== Elp3 knockout versus control in rapamycin-treated mouse EPP2 pancreatic cancer cells (1 to 287 of 1151) ==

Mouse EPP2 pancreatic cancer cells were given an Elp3 guide RNA or a control guide, and Cas9 was induced with doxycycline for 4 days. Both lines were then treated with 50 nM rapamycin for 40 hours. Elp3 is the catalytic subunit of Elongator, which modifies tRNA wobble uridine 34, and rapamycin inhibits mTORC1.

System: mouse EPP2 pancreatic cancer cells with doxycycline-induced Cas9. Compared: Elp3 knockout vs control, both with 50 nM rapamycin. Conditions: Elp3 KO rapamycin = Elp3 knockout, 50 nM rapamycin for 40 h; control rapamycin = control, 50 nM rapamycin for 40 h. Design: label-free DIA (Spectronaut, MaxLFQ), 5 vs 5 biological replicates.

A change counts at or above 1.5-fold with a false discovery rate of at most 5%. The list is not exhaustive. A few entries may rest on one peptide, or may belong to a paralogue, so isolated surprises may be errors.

Of 7607 proteins tested, 596 were higher and 555 lower in “Elp3 KO rapamycin” than in “control rapamycin”.

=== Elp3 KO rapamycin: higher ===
gene name	protein id	protein name	fold	same direction in
Armcx6	Q8K3A6	Protein ARMCX6	24-fold	3/3
Aldh1l2	Q8K009	Mitochondrial 10-formyltetrahydrofolate dehydrogenase	7.7-fold	5/5
Col15a1	O35206	Collagen alpha-1(XV) chain	6.9-fold	5/5
Cdh3	P10287	Cadherin-3	6.8-fold	5/5
Gda	Q9R111	Guanine deaminase	6.7-fold	3/3
Pcdh1	Q8CFX3	Protocadherin 1	5.8-fold	5/5
Dynap	Q9D7M5	Dynactin associated protein	5.5-fold	2/2
Acot2	Q9QYR9	Acyl-coenzyme A thioesterase 2, mitochondrial	5.5-fold	5/5
Anxa8	O35640	Annexin A8	5.3-fold	5/5
Cth	Q8VCN5	Cystathionine gamma-lyase	5-fold	5/5
Ugt1a7	Q6ZQM8	UDP-glucuronosyltransferase 1A7	4.9-fold	5/5
Sorcs2	Q9EPR5	VPS10 domain-containing receptor SorCS2	4.8-fold	5/5
Xdh	Q00519	Xanthine dehydrogenase/oxidase	4.7-fold	5/5
Tbc1d2	B1AVH7	TBC1 domain family member 2A	4.4-fold	5/5
Adh7	Q64437	All-trans-retinol dehydrogenase [NAD(+)] ADH7	4.3-fold	5/5
Itga2	Q62469	Integrin alpha-2	4.2-fold	5/5
Sdcbp2	Q99JZ0	Syntenin-2	4.1-fold	5/5
Ca13	Q9D6N1	Carbonic anhydrase 13	4.1-fold	5/5
Slc7a11	Q9WTR6	Cystine/glutamate transporter	3.9-fold	2/2
Nwd2	Q6P5U7	NACHT and WD repeat domain-containing protein 2	3.8-fold	5/5
Gpt2	Q8BGT5	Alanine aminotransferase 2	3.8-fold	5/5
Myl9	Q9CQ19	Myosin regulatory light polypeptide 9	3.7-fold	5/5
Dhrs7	Q9CXR1	Dehydrogenase/reductase SDR family member 7	3.6-fold	5/5
Ptdss1	Q99LH2	Phosphatidylserine synthase 1	3.6-fold	2/2
Sema3c	Q62181	Semaphorin-3C	3.6-fold	3/3
Slc6a9	P28571	Sodium- and chloride-dependent glycine transporter 1	3.5-fold	4/4
Nagk	Q9QZ08	N-acetyl-D-glucosamine kinase	3.5-fold	5/5
Serpinb2	P12388	Plasminogen activator inhibitor 2, macrophage	3.4-fold	5/5
Mpp2	Q9WV34	MAGUK p55 subfamily member 2	3.4-fold	4/4
Myzap	Q3UIJ9	Myocardial zonula adherens protein	3.3-fold	5/5
Nptx1	Q62443	Neuronal pentraxin-1	3.3-fold	5/5
Psph	Q99LS3	Phosphoserine phosphatase	3.3-fold	5/5
Tgfb1i1	Q62219	Transforming growth factor beta-1-induced transcript 1 protein	3.3-fold	4/4
Sema7a	Q9QUR8	Semaphorin-7A	3.2-fold	5/5
Faah	O08914	Fatty-acid amide hydrolase 1	3.2-fold	2/2
Cdh13	Q9WTR5	Cadherin-13	3.2-fold	3/3
Aig1	Q9D8B1	Androgen-induced gene 1 protein	3.2-fold	4/4
Ehd3	Q9QXY6	EH domain-containing protein 3	3.2-fold	4/4
Rpgr	Q9R0X5	X-linked retinitis pigmentosa GTPase regulator	3.1-fold	2/2
Or6d13	Q7TS32	Olfactory receptor 213	3.1-fold	4/4
Rem1	O35929	GTP-binding protein REM 1	3.1-fold	5/5
Tppp3	Q9CRB6	Tubulin polymerization-promoting protein family member 3	3-fold	5/5
Endod1	Q8C522	Endonuclease domain-containing 1 protein	3-fold	5/5
Eno2	P17183	Gamma-enolase	3-fold	5/5
Gpat3	Q8C0N2	Glycerol-3-phosphate acyltransferase 3	3-fold	5/5
Slc35d1	A2AKQ0	Nucleotide sugar transporter SLC35D1	3-fold	5/5
Dhrs9	Q58NB6	Dehydrogenase/reductase SDR family member 9	3-fold	5/5
Pycr1	Q922W5	Pyrroline-5-carboxylate reductase 1, mitochondrial	3-fold	5/5
Nbeal2	Q6ZQA0	Neurobeachin-like protein 2	3-fold	2/2
Lgals9	O08573	Galectin-9	2.9-fold	4/5
Ugt1a6	Q64435	UDP-glucuronosyltransferase 1A6	2.9-fold	5/5
Cav1	P49817	Caveolin-1	2.9-fold	5/5
Sphk1	Q8CI15	Sphingosine kinase 1	2.9-fold	5/5
Fam110c	Q8VE94	Protein FAM110C	2.9-fold	5/5
Igfbp7	Q61581	Insulin-like growth factor-binding protein 7	2.8-fold	3/3
Tmem205	Q91XE8	Transmembrane protein 205	2.8-fold	5/5
Serpinb9b	Q9DAV6	R86	2.8-fold	5/5
Itgb3	O54890	Integrin beta-3	2.8-fold	2/2
Mlycd	Q99J39	Malonyl-CoA decarboxylase, mitochondrial	2.7-fold	3/3
Aldh3a2	P47740	Aldehyde dehydrogenase family 3 member A2	2.7-fold	5/5
Vat1	Q62465	Synaptic vesicle membrane protein VAT-1 homolog	2.7-fold	5/5
Sesn2	P58043	Sestrin-2	2.7-fold	3/3
Synpo	Q8CC35	Synaptopodin	2.7-fold	5/5
Eif4a2	P10630	Eukaryotic initiation factor 4A-II	2.6-fold	5/5
Casp1	P29452	Caspase-1	2.6-fold	5/5
Prkch	P23298	Protein kinase C eta type	2.6-fold	2/2
Ankrd29	D3YVV3	Ankyrin repeat domain 29	2.6-fold	4/4
Tmppe	D3Z286	Transmembrane protein with metallophosphoesterase domain	2.6-fold	5/5
Antxr2	Q6DFX2	Anthrax toxin receptor 2	2.6-fold	5/5
Ptp4a1	Q63739	Protein tyrosine phosphatase type IVA 1	2.6-fold	5/5
ENSEMBL:ENSBTAP00000037665	ENSEMBL:ENSBTAP00000037665	taurus) similar to Pregnancy zone protein, partial	2.6-fold	5/5
Csgalnact2	Q8C1F4	Chondroitin sulfate N-acetylgalactosaminyltransferase 2	2.6-fold	5/5
Col18a1	P39061	Collagen alpha-1(XVIII) chain	2.5-fold	5/5
Vwa5a	Q99KC8	von Willebrand factor A domain-containing protein 5A	2.5-fold	5/5
Itgb7	P26011	Integrin beta-7	2.5-fold	5/5
Lpcat2	Q8BYI6	Lysophosphatidylcholine acyltransferase 2	2.5-fold	5/5
Slit2	Q9R1B9	Slit homolog 2 protein	2.5-fold	5/5
Sqor	Q9R112	Sulfide:quinone oxidoreductase, mitochondrial	2.4-fold	5/5
Akr1a1	Q9JII6	Aldo-keto reductase family 1 member A1	2.4-fold	5/5
Cpeb4	Q7TN98	Cytoplasmic polyadenylation element-binding protein 4	2.4-fold	5/5
Trim16	Q99PP9	Tripartite motif-containing protein 16	2.4-fold	5/5
Diras2	Q5PR73	GTP-binding protein Di-Ras2	2.4-fold	3/3
Tmcc3	Q8R310	Transmembrane and coiled-coil domain protein 3	2.4-fold	5/5
Uap1l1	Q3TW96	UDP-N-acetylhexosamine pyrophosphorylase-like protein 1	2.4-fold	5/5
Clcn5	Q9WVD4	H(+)/Cl(-) exchange transporter 5	2.4-fold	4/4
Aars1	Q8BGQ7	Alanine--tRNA ligase, cytoplasmic	2.4-fold	5/5
Jdp2	P97875	Jun dimerization protein 2	2.4-fold	2/2
Fbln2	P37889	Fibulin-2	2.4-fold	5/5
Prph	P15331	Peripherin	2.4-fold	5/5
Akr1c18	Q8K023	Aldo-keto reductase family 1 member C18	2.4-fold	5/5
Mtnap1	Q6PIX9	Mitochondrial nucleoid-associated protein 1	2.4-fold	4/4
Htra1	Q9R118	Serine protease HTRA1	2.4-fold	5/5
Fkrp	Q8CG64	Ribitol 5-phosphate transferase FKRP	2.4-fold	5/5
Itpr2	Q9Z329	Inositol 1,4,5-trisphosphate-gated calcium channel ITPR2	2.3-fold	5/5
Ltbp4	Q8K4G1	Latent-transforming growth factor beta-binding protein 4	2.3-fold	3/3
Slc14a1	Q8VHL0	Urea transporter 1	2.3-fold	5/5
Rbm43	Q99J64	RNA-binding protein 43	2.3-fold	2/2
Pck2	Q8BH04	Phosphoenolpyruvate carboxykinase [GTP], mitochondrial	2.3-fold	5/5
Grem1	O70326	Gremlin-1	2.3-fold	5/5
Aldh18a1	Q9Z110	Delta-1-pyrroline-5-carboxylate synthase	2.3-fold	5/5
Nupr1	Q9WTK0	Nuclear protein 1	2.3-fold	5/5
Mgst3	Q9CPU4	Glutathione S-transferase 3, mitochondrial	2.3-fold	5/5
Nceh1	Q8BLF1	Neutral cholesterol ester hydrolase 1	2.3-fold	5/5
Jup	Q02257	Junction plakoglobin	2.3-fold	5/5
Ccn3	Q64299	CCN family member 3	2.2-fold	4/4
Tmem126b	Q9D1R1	Complex I assembly factor TMEM126B, mitochondrial	2.2-fold	5/5
Asns	Q61024	Asparagine synthetase [glutamine-hydrolyzing]	2.2-fold	5/5
Lmcd1	Q8VEE1	LIM and cysteine-rich domains protein 1	2.2-fold	5/5
Tmem19	Q91W52	Transmembrane protein 19	2.2-fold	5/5
Dcp1b	Q3U564	mRNA-decapping enzyme 1B	2.2-fold	5/5
Gch1	Q05915	GTP cyclohydrolase 1	2.2-fold	4/5
Gpx1	P11352	Glutathione peroxidase 1	2.2-fold	5/5
Lgals7	O54974	Galectin-7	2.2-fold	5/5
Txnip	Q8BG60	Thioredoxin-interacting protein	2.2-fold	5/5
Pon2	Q62086	Serum paraoxonase/arylesterase 2	2.2-fold	5/5
Ext1	P97464	Exostosin-1	2.2-fold	5/5
Ppp2r5b	Q6PD28	Serine/threonine-protein phosphatase 2A 56 kDa regulatory subunit beta isoform	2.2-fold	5/5
Mroh1	E0CZ22	Maestro heat-like repeat-containing protein family member 1	2.2-fold	5/5
Ngef	Q8CHT1	Ephexin-1	2.2-fold	5/5
Esyt1	Q3U7R1	Extended synaptotagmin-1	2.2-fold	5/5
Arhgap6	O54834	Rho GTPase-activating protein 6	2.1-fold	5/5
Niban1	Q3UW53	Protein Niban 1	2.1-fold	5/5
FRRS1	Q8K385	Ferric-chelate reductase 1	2.1-fold	5/5
Ghdc	Q99J23	GH3 domain-containing protein	2.1-fold	5/5
Tor4a	Q8BH02	Torsin-4A	2.1-fold	5/5
Calcrl	Q9R1W5	Calcitonin gene-related peptide type 1 receptor	2.1-fold	5/5
Hykk	Q5U5V2	Hydroxylysine kinase	2.1-fold	5/5
Kcnn4	O89109	Intermediate conductance calcium-activated potassium channel protein 4	2.1-fold	5/5
Ube2q2l	Q8BW45	RIKEN cDNA E330021D16 gene	2.1-fold	5/5
Dgat1	Q9Z2A7	Diacylglycerol O-acyltransferase 1	2.1-fold	3/3
Plec	Q9QXS1	Plectin	2.1-fold	5/5
Slc7a5	Q9Z127	Large neutral amino acids transporter small subunit 1	2.1-fold	5/5
Gsdmd	Q9D8T2	Gasdermin-D	2.1-fold	5/5
Tor3a	Q9ER38	Torsin-3A	2.1-fold	5/5
Otud1	Q9CUB6	OTU domain-containing protein 1	2.1-fold	4/4
Gprc5a	Q8BHL4	Retinoic acid-induced protein 3	2.1-fold	4/5
Pon3	Q62087	Serum paraoxonase/lactonase 3	2.1-fold	5/5

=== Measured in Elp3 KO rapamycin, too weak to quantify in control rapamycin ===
symbol	accession	protein name	replicates detected
Sardh	Q99LB7	Sarcosine dehydrogenase, mitochondrial	4/5
Manea	Q6NXH2	Glycoprotein endo-alpha-1,2-mannosidase	4/5
Mdfic	Q8BX65	MyoD family inhibitor domain-containing protein	5/5
Ghr	P16882	Growth hormone receptor	5/5

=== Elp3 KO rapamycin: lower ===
gene	protein id	protein	fold	same direction in
Lrrc58	Q3UGP9	Leucine-rich repeat-containing protein 58	10-fold	5/5
Elp3	Q9CZX0	Elongator complex protein 3	7.2-fold	5/5
Cks2	P56390	Cyclin-dependent kinases regulatory subunit 2	5.1-fold	5/5
Cenpx	Q8C4X1	Centromere protein X	4.9-fold	5/5
Mnd1	Q8K396	Meiotic nuclear division protein 1 homolog	4.3-fold	5/5
Idi1	P58044	Isopentenyl-diphosphate Delta-isomerase 1	4.1-fold	5/5
Fads2	Q9Z0R9	Acyl-CoA 6-desaturase	4-fold	5/5
Ung	P97931	Uracil-DNA glycosylase	4-fold	5/5
Elp2	Q91WG4	Elongator complex protein 2	3.5-fold	5/5
Sapcd2	Q9D818	Suppressor APC domain-containing protein 2	3.5-fold	5/5
Plek2	Q9WV52	Pleckstrin-2	3.4-fold	2/2
Tk1	P04184	Thymidine kinase, cytosolic	3.4-fold	5/5
Six5	P70178	Homeobox protein SIX5	3.3-fold	2/2
Ivns1abp	Q920Q8	Influenza virus NS1A-binding protein homolog	3.3-fold	5/5
Ube2c	Q9D1C1	Ubiquitin-conjugating enzyme E2 C	3.3-fold	5/5
Pcsk9	Q80W65	Proprotein convertase subtilisin/kexin type 9	3.1-fold	5/5
Gemin8	Q8BHE1	Gem-associated protein 8	3-fold	5/5
Mki67	E9PVX6	Proliferation marker protein Ki-67	3-fold	5/5
Tusc2	Q9WVF8	Tumor suppressor candidate 2	2.9-fold	4/4
Rnf168	Q80XJ2	E3 ubiquitin-protein ligase RNF168	2.8-fold	3/3
Gjb3	P28231	Gap junction beta-3 protein	2.8-fold	4/4
Rfx3	P48381	Transcription factor RFX3	2.8-fold	4/4
Rcor2	Q8C796	REST corepressor 2	2.8-fold	5/5
Ly6e	Q64253	Lymphocyte antigen 6E	2.8-fold	4/4
Arl6ip6	Q8BH07	ADP-ribosylation factor-like protein 6-interacting protein 6	2.7-fold	5/5
Nrm	Q8VC65	Nurim	2.7-fold	5/5
Stard4	Q99JV5	StAR-related lipid transfer protein 4	2.7-fold	5/5
Psma8	Q9CWH6	Proteasome subunit alpha type-8	2.7-fold	4/5
Bcl7a	Q9CXE2	B-cell CLL/lymphoma 7 protein family member A	2.7-fold	5/5
Marcksl1	P28667	MARCKS-related protein	2.7-fold	5/5
Dlec1	Q8BLA1	Deleted in lung and esophageal cancer protein 1 homolog	2.7-fold	5/5
Jpt1	P97825	Jupiter microtubule associated homolog 1	2.6-fold	5/5
Gpn3	Q9D3W4	GPN-loop GTPase 3	2.6-fold	5/5
Lpin1	Q91ZP3	Phosphatidate phosphatase LPIN1	2.6-fold	4/5
Tango2	P54797	Transport and Golgi organization 2 homolog	2.6-fold	3/3
Fdps	Q920E5	Farnesyl pyrophosphate synthase	2.6-fold	5/5
Notch1	Q01705	Neurogenic locus notch homolog protein 1	2.6-fold	4/4
Cep290	Q6A078	Centrosomal protein of 290 kDa	2.6-fold	5/5
Pold3	Q9EQ28	DNA polymerase delta subunit 3	2.5-fold	5/5
Spc24	Q9D083	Kinetochore protein Spc24	2.5-fold	5/5
Irf2	P23906	Interferon regulatory factor 2	2.5-fold	2/2
Cfdp1	O88271	Craniofacial development protein 1	2.5-fold	5/5
Cetn2	Q9R1K9	Centrin-2	2.4-fold	5/5
Hlx	Q61670	H2.0-like homeobox protein	2.4-fold	5/5
Bag4	Q8CI61	BAG family molecular chaperone regulator 4	2.4-fold	4/4
Cdca7	Q9D0M2	Cell division cycle-associated protein 7	2.4-fold	5/5
Zfp958	Q99LG7	Zinc finger protein 958	2.4-fold	5/5
Pmvk	Q9D1G2	Phosphomevalonate kinase	2.4-fold	5/5
Pclaf	Q9CQX4	PCNA-associated factor	2.4-fold	5/5
Cdc45	Q9Z1X9	Cell division control protein 45 homolog	2.4-fold	5/5
Knstrn	Q9D9Z1	Small kinetochore-associated protein	2.4-fold	5/5
Eif5	P59325	Eukaryotic translation initiation factor 5	2.4-fold	5/5
Hmgcs1	Q8JZK9	Hydroxymethylglutaryl-CoA synthase, cytoplasmic	2.4-fold	5/5
Clspn	Q80YR7	Claspin	2.4-fold	4/4
Trappc6a	Q78XR0	Trafficking protein particle complex subunit 6A	2.4-fold	4/5
Ube2d1	P61080	Ubiquitin-conjugating enzyme E2 D1	2.4-fold	5/5
Sall2	Q9QX96	Sal-like protein 2	2.4-fold	5/5
Psmc3ip	O35047	Homologous-pairing protein 2 homolog	2.4-fold	5/5
Ramac	Q9CQY2	RNA guanine-N7 methyltransferase activating subunit	2.3-fold	5/5
Flt1	P35969	Vascular endothelial growth factor receptor 1	2.3-fold	3/3
Hells	Q60848	Lymphocyte-specific helicase	2.3-fold	5/5
Mutyh	Q99P21	Adenine DNA glycosylase	2.3-fold	5/5
Bcl9l	Q67FY2	B-cell CLL/lymphoma 9-like protein	2.3-fold	4/5
Eif1ax	Q8BMJ3	Eukaryotic translation initiation factor 1A, X-chromosomal	2.3-fold	5/5
Snrnp35	Q9D384	U11/U12 small nuclear ribonucleoprotein 35 kDa protein	2.3-fold	5/5
Fdft1	P53798	Squalene synthase	2.3-fold	5/5
Zfand5	O88878	AN1-type zinc finger protein 5	2.3-fold	5/5
Cdca2	Q14B71	Cell division cycle-associated protein 2	2.3-fold	5/5
Msmo1	Q9CRA4	Methylsterol monooxygenase 1	2.3-fold	5/5
Ube2g2	P60605	Ubiquitin-conjugating enzyme E2 G2	2.3-fold	5/5
Ndc80	Q9D0F1	Kinetochore protein NDC80 homolog	2.2-fold	5/5
Bbs2	Q9CWF6	BBSome complex member BBS2	2.2-fold	3/3
Bora	Q8BS90	Protein aurora borealis	2.2-fold	5/5
Scnm1	Q8K136	Sodium channel modifier 1	2.2-fold	5/5
Sqle	P52019	Squalene monooxygenase	2.2-fold	5/5
Kif2c	Q922S8	Kinesin-like protein KIF2C	2.2-fold	5/5
Wdr95	D3Z7A8	WD40 repeat domain 95	2.2-fold	3/3
Hjurp	Q6PG16	Holliday junction recognition protein	2.2-fold	5/5
Aspm	Q8CJ27	Abnormal spindle-like microcephaly-associated protein homolog	2.2-fold	5/5
Ssbp4	Q3U4B1	Single stranded DNA binding protein 4	2.2-fold	5/5
Lrr1	D3YY91	Leucine-rich repeat protein 1	2.2-fold	4/4
Paip2	Q9D6V8	Polyadenylate-binding protein-interacting protein 2	2.2-fold	5/5
Dync2li1	Q8K0T2	Cytoplasmic dynein 2 light intermediate chain 1	2.2-fold	5/5
Q9D7E4	Q9D7E4	UPF0449 protein C19orf25 homolog	2.2-fold	5/5
Scd2	P13011	Stearoyl-CoA desaturase 2	2.2-fold	5/5
Kpna2	P52293	Importin subunit alpha-1	2.2-fold	5/5
Cyp51a1	Q8K0C4	Lanosterol 14-alpha demethylase	2.1-fold	5/5
Swi5	Q8K3D3	DNA repair protein SWI5 homolog	2.1-fold	5/5
Ca12	Q8CI85	Carbonic anhydrase 12	2.1-fold	5/5
Ngrn	Q99KS2	Neugrin	2.1-fold	5/5
Rbm8a	Q9CWZ3	RNA-binding protein 8A	2.1-fold	5/5
Dtl	Q3TLR7	Denticleless protein homolog	2.1-fold	5/5
Cdc42ep1	Q91W92	Cdc42 effector protein 1	2.1-fold	5/5
N4bp3	Q8C7U1	NEDD4-binding protein 3	2.1-fold	5/5
Atf1	P81269	Cyclic AMP-dependent transcription factor ATF-1	2.1-fold	5/5
Ssbp3	Q9D032	Single-stranded DNA-binding protein 3	2.1-fold	5/5
Znf664	Q4VA44	Zinc finger protein 664	2.1-fold	5/5
Cenpp	Q9CZ92	Centromere protein P	2.1-fold	5/5
Ccdc85c	E9Q6B2	Coiled-coil domain-containing protein 85C	2.1-fold	5/5
Ccdc117	Q6PB51	Coiled-coil domain-containing protein 117	2.1-fold	5/5
Firrm	Q3TQQ9	FIGNL1-interacting regulator of recombination and mitosis	2.1-fold	5/5
Fads1	Q920L1	Acyl-CoA (8-3)-desaturase	2.1-fold	5/5
Kif15	Q6P9L6	Kinesin-like protein KIF15	2.1-fold	5/5
Ddx11	Q6AXC6	ATP-dependent DNA helicase DDX11	2.1-fold	5/5
Gamt	O35969	Guanidinoacetate N-methyltransferase	2.1-fold	5/5
Zfp934	K7N6H3	Zinc finger protein 934	2-fold	5/5
Cip2a	Q8BWY9	Protein CIP2A	2-fold	5/5
Pnn	O35691	Pinin	2-fold	5/5
Magoh	P61327	Protein mago nashi homolog	2-fold	5/5
Rad51ap1	Q8C551	RAD51-associated protein 1	2-fold	5/5
Mfap1a/Mfap1b	C0HKD8	Microfibrillar-associated protein 1A	2-fold	5/5
Cand2	Q6ZQ73	Cullin-associated NEDD8-dissociated protein 2	2-fold	5/5
Ncaph2	Q8BSP2	Condensin-2 complex subunit H2	2-fold	5/5
Pin4	Q9CWW6	Peptidyl-prolyl cis-trans isomerase NIMA-interacting 4	2-fold	5/5
Cenph	Q9QYM8	Centromere protein H	2-fold	5/5
Cdc42ep2	Q8JZX9	Cdc42 effector protein 2	2-fold	4/5
Znhit3	Q9CQK1	Zinc finger HIT domain-containing protein 3	2-fold	5/5
Spag5	Q7TME2	Sperm-associated antigen 5	2-fold	5/5
Cops8	Q8VBV7	COP9 signalosome complex subunit 8	2-fold	5/5
Psmb4	P99026	Proteasome subunit beta type-4	2-fold	5/5
Birc5	O70201	Baculoviral IAP repeat-containing protein 5	2-fold	4/4
Fam53c	Q8BXQ8	Protein FAM53C	2-fold	3/3
Chaf1a	Q9QWF0	Chromatin assembly factor 1 subunit A	2-fold	5/5
Chaf1b	Q9D0N7	Chromatin assembly factor 1 subunit B	2-fold	5/5
Nrf1	Q9WU00	Nuclear respiratory factor 1	2-fold	5/5
Rnf4	Q9QZS2	E3 ubiquitin-protein ligase RNF4	2-fold	5/5
Haus2	Q9CQS9	HAUS augmin-like complex subunit 2	2-fold	4/5
Ska1	Q9CPV1	SKA complex subunit 1	2-fold	5/5
Slc16a3	P57787	Monocarboxylate transporter 4	2-fold	5/5
Ten1	Q9D7K2	CST complex subunit TEN1	2-fold	5/5
Trub1	Q8C0D0	Pseudouridylate synthase TRUB1	2-fold	5/5
Esr1	P19785	Estrogen receptor	2-fold	5/5
Hirip3	Q8BLH7	HIRA-interacting protein 3	2-fold	5/5
Kif11	Q6P9P6	Kinesin-like protein KIF11	2-fold	5/5
Mcm10	Q0VBD2	Protein MCM10 homolog	2-fold	5/5
Kif20b	Q80WE4	Kinesin-like protein KIF20B	2-fold	5/5
Rnps1	Q99M28	RNA-binding protein with serine-rich domain 1	2-fold	5/5

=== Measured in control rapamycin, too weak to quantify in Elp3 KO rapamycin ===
symbol	accession	name	replicates detected
Slc35f2	Q7TML3	Solute carrier family 35 member F2	5/5
Psrc1	Q9D0P7	Proline/serine-rich coiled-coil protein 1	4/5
Rab13	Q9DD03	Ras-related protein Rab-13	5/5
Mecom	P14404	Histone-lysine N-methyltransferase MECOM	4/5
Hmgcr	Q01237	3-hydroxy-3-methylglutaryl-coenzyme A reductase	5/5
Phc1	Q64028	Polyhomeotic-like protein 1	5/5
Snapc3	Q9D2C9	snRNA-activating protein complex subunit 3	5/5
Net1	Q9Z206	Neuroepithelial cell-transforming gene 1 protein	5/5
Adamts14	E9PX39	A disintegrin-like and metallopeptidase (reprolysin type) with thrombospondin type 1 motif, 14	5/5

Elp3 and its Elongator partner Elp2 are reduced. Cholesterol-pathway proteins are lower: Idi1, Cyp51a1, Stard4 and Pcsk9 fall, and Hmgcr was not detected in the knockout. Proliferation markers (Mki67, Tk1, Ube2c, Cks2) decrease, while stress-response enzymes such as Aldh1l2, Cth, Gpt2 and Slc7a11 increase.